== Large ribosomal subunit protein eL20 (RPL20B), Candida albicans [A0A1D8PLC9] ==

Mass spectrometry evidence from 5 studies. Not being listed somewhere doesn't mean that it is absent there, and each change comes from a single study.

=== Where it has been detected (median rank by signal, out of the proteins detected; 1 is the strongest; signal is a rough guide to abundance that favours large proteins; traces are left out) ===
- cultured cells	rank 71 of 3600 (3 studies, 47 to 100)
- bone marrow-derived macrophages (Mus musculus with Candida albicans)	rank 220 of 9300 (1 study)

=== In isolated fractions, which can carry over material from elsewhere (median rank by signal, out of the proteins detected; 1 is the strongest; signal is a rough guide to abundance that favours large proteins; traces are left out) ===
- cultured cells, mitochondria	rank 430 of 2000 (1 study)

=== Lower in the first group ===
- Candida albicans SC5314 cells | Lee medium vs YNB minimal medium | 2-fold (n=4)